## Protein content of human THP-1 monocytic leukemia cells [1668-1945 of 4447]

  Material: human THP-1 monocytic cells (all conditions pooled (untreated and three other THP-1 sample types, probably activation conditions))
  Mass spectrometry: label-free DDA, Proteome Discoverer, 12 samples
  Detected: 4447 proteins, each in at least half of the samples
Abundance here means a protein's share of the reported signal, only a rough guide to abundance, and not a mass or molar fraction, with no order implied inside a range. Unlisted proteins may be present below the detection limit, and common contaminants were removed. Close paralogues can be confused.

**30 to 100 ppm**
AARS2 (Alanine--tRNA ligase, mitochondrial); AASDHPPT (L-aminoadipate-semialdehyde dehydrogenase-phosphopantetheinyl transferase); ACAA1 (3-ketoacyl-CoA thiolase, peroxisomal); ACOT1 (Acyl-coenzyme A thioesterase 1); ACOX1 (Peroxisomal acyl-coenzyme A oxidase 1); ACSL3 (Fatty acid CoA ligase Acsl3); ADPRS (ADP-ribosylhydrolase ARH3); ADRM1 (Proteasomal ubiquitin receptor ADRM1); AGO2 (Protein argonaute-2); AGPAT5 (1-acyl-sn-glycerol-3-phosphate acyltransferase epsilon); AIF1 (Allograft inflammatory factor 1); ALCAM (CD166 antigen); ALDH1L2 (Mitochondrial 10-formyltetrahydrofolate dehydrogenase); ANO6 (Anoctamin-6); AP3S1 (AP-3 complex subunit sigma-1); APPL1 (DCC-interacting protein 13-alpha); ARHGAP9 (Rho GTPase-activating protein 9); ARL6IP1 (ADP-ribosylation factor-like protein 6-interacting protein 1); ARSB (Arylsulfatase B).
ATAD1 (Outer mitochondrial transmembrane helix translocase); ATP2B1 (Plasma membrane calcium-transporting ATPase 1); ATP6AP1 (V-type proton ATPase subunit S1); ATP6AP2 (Renin receptor); BAZ1B (Tyrosine-protein kinase BAZ1B); BCAS2 (Pre-mRNA-splicing factor SPF27); BLMH (Bleomycin hydrolase); BLVRB (Flavin reductase (NADPH)); BOP1 (Ribosome biogenesis protein BOP1); BST1 (ADP-ribosyl cyclase/cyclic ADP-ribose hydrolase 2); BUD31 (Protein BUD31 homolog); BZW2 (eIF5-mimic protein 1); C11orf54 (Ester hydrolase C11orf54); CARD9 (Caspase recruitment domain-containing protein 9); CC2D1B (Coiled-coil and C2 domain-containing protein 1B); CDIPT (CDP-diacylglycerol--inositol 3-phosphatidyltransferase); CHD1L (Chromodomain-helicase-DNA-binding protein 1-like); CHMP1A (Charged multivesicular body protein 1a); CHORDC1 (Cysteine and histidine-rich domain-containing protein 1).
CIAO2A (Cytosolic iron-sulfur assembly component 2A); CKB (Creatine kinase B-type); CMPK2 (UMP-CMP kinase 2, mitochondrial); CNOT7 (CCR4-NOT transcription complex subunit 7); COX7A2 (Cytochrome c oxidase subunit 7A2, mitochondrial); CPSF2 (Cleavage and polyadenylation specificity factor subunit 2); CPSF3 (Cleavage and polyadenylation specificity factor subunit 3); CPSF7 (Cleavage and polyadenylation specificity factor subunit 7); CRABP1 (Cellular retinoic acid-binding protein 1); CRAT (Carnitine O-acetyltransferase); CSNK1A1 (Casein kinase I isoform alpha); CTNNBL1 (Beta-catenin-like protein 1); CUL5 (Cullin-5); CYB5B (Cytochrome b5 type B); DCTN3 (Dynactin subunit 3); DDX39A (ATP-dependent RNA helicase DDX39A); DENND4B (DENN domain-containing protein 4B); DGLUCY (D-glutamate cyclase, mitochondrial); DHCR24 (Delta(24)-sterol reductase).
DHFR (Dihydrofolate reductase); DIAPH2 (Protein diaphanous homolog 2); DNAJC11 (DnaJ homolog subfamily C member 11); DNAJC3 (DnaJ homolog subfamily C member 3); DPP9 (Dipeptidyl peptidase 9); DR1 (Protein Dr1); DRAP1 (Dr1-associated corepressor); EBP (3-beta-hydroxysteroid-Delta(8),Delta(7)-isomerase); EFL1 (Elongation factor-like GTPase 1); EIF1 (Eukaryotic translation initiation factor 1); EIF1AY (Eukaryotic translation initiation factor 1A, Y-chromosomal); EIF2B2 (Translation initiation factor eIF2B subunit beta); EIF3K (Eukaryotic translation initiation factor 3 subunit K); EIF4G1 (Eukaryotic translation initiation factor 4 gamma 1); ELF1 (ETS-related transcription factor Elf-1); ELMO2 (Engulfment and cell motility protein 2); EMC1 (ER membrane protein complex subunit 1); EML2 (Echinoderm microtubule-associated protein-like 2); ENOPH1 (Enolase-phosphatase E1).
EXOSC2 (Exosome complex component RRP4); EXOSC4 (Exosome complex component RRP41); FAM98B (Protein FAM98B); FHOD1 (FH1/FH2 domain-containing protein 1); FIP1L1 (Pre-mRNA 3'-end-processing factor FIP1); FIS1 (Mitochondrial fission 1 protein); FKBP15 (FK506-binding protein 15); FKBP4 (Peptidyl-prolyl cis-trans isomerase FKBP4); FN3KRP (Ketosamine-3-kinase); FOXK1 (Forkhead box protein K1); FTH1 (Ferritin heavy chain); GALM (Galactose mutarotase); GAMT (Guanidinoacetate N-methyltransferase); GAR1 (H/ACA ribonucleoprotein complex subunit 1); GATM (Glycine amidinotransferase, mitochondrial); GCDH (Glutaryl-CoA dehydrogenase, mitochondrial); GCLC (Glutamate--cysteine ligase catalytic subunit); GCLM (Glutamate--cysteine ligase regulatory subunit); GGPS1 (Geranylgeranyl pyrophosphate synthase).
GLMN (Glomulin); GM2A (Ganglioside GM2 activator); GNA13 (Guanine nucleotide-binding protein subunit alpha-13); GNAQ (Guanine nucleotide-binding protein G(q) subunit alpha); GPS1 (COP9 signalosome complex subunit 1); GPX4 (Phospholipid hydroperoxide glutathione peroxidase GPX4); GRIPAP1 (GRIP1-associated protein 1); GTPBP1 (GTP-binding protein 1); GTPBP4 (GTP-binding protein 4); GTSF1 (Gametocyte-specific factor 1); HEBP1 (Heme-binding protein 1); HECA (Headcase protein homolog); HIBADH (3-hydroxyisobutyrate dehydrogenase, mitochondrial); HIBCH (3-hydroxyisobutyryl-CoA hydrolase, mitochondrial); HMGB3 (High mobility group protein B3); HNRNPH2 (Heterogeneous nuclear ribonucleoprotein H2); HSDL2 (Hydroxysteroid dehydrogenase-like protein 2); HTATIP2 (Protein HTATIP2); IBA57 (Iron-sulfur cluster assembly factor IBA57, mitochondrial).
IDH3G (Isocitrate dehydrogenase [NAD] subunit gamma, mitochondrial); IFIH1 (Interferon-induced helicase C domain-containing protein 1); ILKAP (Integrin-linked kinase-associated serine/threonine phosphatase 2C); INTS3 (Integrator complex subunit 3); IPO4 (Importin-4); ISG20 (Interferon-stimulated gene 20 kDa protein); KIF2A (Kinesin-like protein KIF2A); KPNA6 (Importin subunit alpha-7); LANCL2 (LanC-like protein 2); LCP2 (Lymphocyte cytosolic protein 2); LMAN1 (Protein ERGIC-53); LSM1 (U6 snRNA-associated Sm-like protein LSm1); M6PR (Cation-dependent mannose-6-phosphate receptor); MAGT1 (Dolichyl-diphosphooligosaccharide--protein glycosyltransferase subunit MAGT1); MAN2A1 (Alpha-mannosidase 2); MAPKAPK2 (MAP kinase-activated protein kinase 2); MCU (Calcium uniporter protein, mitochondrial); MED15 (Mediator of RNA polymerase II transcription subunit 15); MFSD10 (Major facilitator superfamily domain-containing protein 10).
MGAT1 (Alpha-1,3-mannosyl-glycoprotein 2-beta-N-acetylglucosaminyltransferase); MRE11 (Double-strand break repair protein MRE11); MRPL1 (Large ribosomal subunit protein uL1m); MRPL11 (Large ribosomal subunit protein uL11m); MRPL16 (Large ribosomal subunit protein uL16m); MRPL17 (Large ribosomal subunit protein bL17m); MRPL19 (Large ribosomal subunit protein bL19m); MRPL2 (Large ribosomal subunit protein uL2m); MRPL22 (Large ribosomal subunit protein uL22m); MRPL39 (Large ribosomal subunit protein mL39); MRPL4 (Large ribosomal subunit protein uL4m); MRPL41 (Large ribosomal subunit protein mL41); MRPL44 (Large ribosomal subunit protein mL44); MSH2 (DNA mismatch repair protein Msh2); MTCH1 (Mitochondrial carrier homolog 1); MTOR (Serine/threonine-protein kinase mTOR); NAE1 (NEDD8-activating enzyme E1 regulatory subunit); NCAPD2 (Condensin complex subunit 1); NCAPH (Condensin complex subunit 2).
NCEH1 (Neutral cholesterol ester hydrolase 1); NCK2 (Cytoplasmic protein NCK2); NDUFA8 (NADH dehydrogenase [ubiquinone] 1 alpha subcomplex subunit 8); NDUFS7 (NADH dehydrogenase [ubiquinone] iron-sulfur protein 7, mitochondrial); NMI (N-myc-interactor); NPC2 (NPC intracellular cholesterol transporter 2); NR3C1 (Glucocorticoid receptor); NSDHL (Sterol-4-alpha-carboxylate 3-dehydrogenase, decarboxylating); NTPCR (Cancer-related nucleoside-triphosphatase); NUDT9 (ADP-ribose pyrophosphatase, mitochondrial); NUFIP2 (FMR1-interacting protein NUFIP2); NUP133 (Nuclear pore complex protein Nup133); NUP160 (Nuclear pore complex protein Nup160); NVL (Nuclear valosin-containing protein-like); NXF1 (Nuclear RNA export factor 1); OAS1 (2'-5'-oligoadenylate synthase 1); OGT (UDP-N-acetylglucosamine--peptide N-acetylglucosaminyltransferase 110 kDa subunit); OSBPL8 (Oxysterol-binding protein-related protein 8); OSGEP (tRNA N6-adenosine threonylcarbamoyltransferase).
P4HA1 (Prolyl 4-hydroxylase subunit alpha-1); PCNP (PEST proteolytic signal-containing nuclear protein); PDCD11 (Protein RRP5 homolog); PDCL3 (Phosducin-like protein 3); PDE12 (2',5'-phosphodiesterase 12); PFDN6 (Prefoldin subunit 6); PHPT1 (14 kDa phosphohistidine phosphatase); PIK3CD (Phosphatidylinositol 4,5-bisphosphate 3-kinase catalytic subunit delta isoform); PLA2G4A (Cytosolic phospholipase A2); PLCB3 (1-phosphatidylinositol 4,5-bisphosphate phosphodiesterase beta-3); PLCH1 (1-phosphatidylinositol 4,5-bisphosphate phosphodiesterase eta-1); PLEKHA2 (Pleckstrin homology domain-containing family A member 2); PMVK (Phosphomevalonate kinase); PNPO (Pyridoxine-5'-phosphate oxidase); POLDIP3 (Polymerase delta-interacting protein 3); POLR2E (DNA-directed RNA polymerases I, II, and III subunit RPABC1); PPM1B (Protein phosphatase 1B); PPM1F (Protein phosphatase 1F); PPP2R1B (Serine/threonine-protein phosphatase 2A 65 kDa regulatory subunit A beta isoform).
PPP5C (Serine/threonine-protein phosphatase 5); PPP6R1 (Serine/threonine-protein phosphatase 6 regulatory subunit 1); PRAM1 (PML-RARA-regulated adapter molecule 1); PRKAG1 (5'-AMP-activated protein kinase subunit gamma-1); PRPF3 (U4/U6 small nuclear ribonucleoprotein Prp3); PRPF31 (U4/U6 small nuclear ribonucleoprotein Prp31); PRPS2 (Ribose-phosphate pyrophosphokinase 2); PTGES2 (Prostaglandin E synthase 2); PTGR1 (Prostaglandin reductase 1); PTP4A2 (Protein tyrosine phosphatase type IVA 2); PTPA (Serine/threonine-protein phosphatase 2A activator); PYCR3 (Pyrroline-5-carboxylate reductase 3); QNG1 (Queuosine 5'-phosphate N-glycosylase/hydrolase); RAB29 (Ras-related protein Rab-7L1); RAB4A (Ras-related protein Rab-4A); RAB5B (Ras-related protein Rab-5B); RABL6 (Rab-like protein 6); RAE1 (mRNA export factor RAE1); RAP1B (Ras-related protein Rap-1b).
RASAL2 (Ras GTPase-activating protein nGAP); RASAL3 (RAS protein activator like-3); RB1 (Retinoblastoma-associated protein); RELA (Transcription factor p65); RHOT2 (Mitochondrial Rho GTPase 2); RNPS1 (RNA-binding protein with serine-rich domain 1); RPA3 (Replication protein A 14 kDa subunit); RPE (Ribulose-phosphate 3-epimerase); RPL7L1 (Ribosomal protein uL30-like); RPS6KA3 (Ribosomal protein S6 kinase alpha-3); RRAGA (Ras-related GTP-binding protein A); RRP12 (RRP12-like protein); SAFB (Scaffold attachment factor B1); SAP18 (Histone deacetylase complex subunit SAP18); SCAF8 (SR-related and CTD-associated factor 8); SCFD1 (Sec1 family domain-containing protein 1); SEC23IP (SEC23-interacting protein); SERPINB10 (Serpin B10); SERPINB6 (Serpin B6).
SF1 (Splicing factor 1); SF3B6 (Splicing factor 3B subunit 6); SIGMAR1 (Sigma non-opioid intracellular receptor 1); SKIC8 (Superkiller complex protein 8); SLC12A4 (Solute carrier family 12 member 4); SLC17A5 (Sialin); SLC35A4 (SLC35A4 upstream open reading frame protein); SMARCD2 (SWI/SNF-related matrix-associated actin-dependent regulator of chromatin subfamily D member 2); SMCHD1 (Structural maintenance of chromosomes flexible hinge domain-containing protein 1); SNAP23 (Synaptosomal-associated protein 23); SNRNP40 (U5 small nuclear ribonucleoprotein 40 kDa protein); SNRPF (Small nuclear ribonucleoprotein F); SNW1 (SNW domain-containing protein 1); SNX1 (Sorting nexin-1); SRRM1 (Serine/arginine repetitive matrix protein 1); SRRM2 (Serine/arginine repetitive matrix protein 2); SSH3 (Protein phosphatase Slingshot homolog 3); STOML2 (Stomatin-like protein 2, mitochondrial); STX12 (Syntaxin-12).
TATDN1 (Deoxyribonuclease TATDN1); TBC1D13 (TBC1 domain family member 13); TES (Testin); THOC2 (THO complex subunit 2); THOC6 (THO complex subunit 6); THYN1 (Thymocyte nuclear protein 1); TIMM50 (Mitochondrial import inner membrane translocase subunit TIM50); TM9SF2 (Transmembrane 9 superfamily member 2); TOM1 (Target of Myb1 membrane trafficking protein); TOMM20 (Mitochondrial import receptor subunit TOM20 homolog); TOMM34 (Mitochondrial import receptor subunit TOM34); TOP2A (DNA topoisomerase 2-alpha); TOR4A (Torsin-4A); TRAPPC1 (Trafficking protein particle complex subunit 1); TRMT112 (Multifunctional methyltransferase subunit TRM112-like protein); TUBG1 (Tubulin gamma-1 chain); TUBGCP2 (Gamma-tubulin complex component 2); UBQLN1 (Ubiquilin-1); UBR7 (Putative E3 ubiquitin-protein ligase UBR7).
UBXN1 (UBX domain-containing protein 1); UPF2 (Regulator of nonsense transcripts 2); VAMP7 (Vesicle-associated membrane protein 7); VCPIP1 (Deubiquitinating protein VCPIP1); VPS4A (Vacuolar protein sorting-associated protein 4A); WBP11 (WW domain-binding protein 11); WDR26 (WD repeat-containing protein 26); WDR91 (WD repeat-containing protein 91); YKT6 (Synaptobrevin homolog YKT6); YME1L1 (ATP-dependent zinc metalloprotease YME1L1); ZC3H12D (Probable ribonuclease ZC3H12D); ZNG1B (Zinc-regulated GTPase metalloprotein activator 1B).